== Negative-mode metabolite profile of smooth stromatolite-forming microbial mats, Hamelin Pool, Western Australia ==

Smooth mats are a microbial mat type forming stromatolites in Hamelin Pool, Shark Bay. Mat material was collected in the field, preserved in RNAlater and later extracted. The extracts were measured by reversed-phase LC-MS in negative ionisation mode.

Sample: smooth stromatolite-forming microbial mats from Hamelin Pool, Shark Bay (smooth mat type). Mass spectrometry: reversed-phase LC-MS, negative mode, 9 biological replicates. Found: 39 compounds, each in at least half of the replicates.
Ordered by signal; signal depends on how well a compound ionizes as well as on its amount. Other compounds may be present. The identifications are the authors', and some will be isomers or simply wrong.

rank	metabolite
1	Glucose or Fructose
2	Disaccharide
3	Gluconic acid or Gulonolactone
4	Succinic acid
5	Glutamic acid
6	Xanthine
7	3-Hydroxydecanoic acid
8	Malic acid
9	N-Acetylserotonin
10	Lactic acid
11	Pyroglutamic acid
12	Aspartic acid
13	Glucuronic acid or Glucuronolactone or Galacturonic acid
14	Uridine
15	Ethylmalonic acid
16	Glyceric acid
17	Adenine
18	N-Acetylmannosamine
19	Guanine
20	Hypoxanthine
21	N-Methylglutamic acid
22	3-Methyladipic acid
23	Hexose
24	Cysteinesulfinic acid
25	Inosine
26	Pentose
27	N-Acetylglutamic acid
28	Sulfoacetaldehyde
29	Uric acid
30	4-Hydroxybenzaldehyde
31	N-Acetylleucine
32	6-Hydroxycaproic acid
33	Deoxyuridine
34	Tyrosine
35	Anthranilic acid
36	3-(2-Hydroxyphenyl)propanoic acid
37	2,4-Dihydroxypteridine
38	3-Aminosalicylic acid
39	Guanosine

Succinic, glutamic and malic acid are also among the more abundant compounds. Samples were held in a salt-based preservative, so some signals may include reagent background.